RAD23B (UV excision repair protein RAD23) in Felis catus

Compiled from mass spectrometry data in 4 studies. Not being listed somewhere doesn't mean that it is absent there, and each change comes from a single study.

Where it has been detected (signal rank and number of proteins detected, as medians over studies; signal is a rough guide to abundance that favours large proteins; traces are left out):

  brain	rank 320 of 1300 (1 study)
  skeletal muscle	rank 540 of 2100 (1 study)
  renal cortex	rank 670 of 2600 (1 study)
  connective tissue	rank 680 of 1800 (1 study)
  renal medulla	rank 940 of 2400 (1 study)
  oocytes	rank 1800 of 3200 (1 study)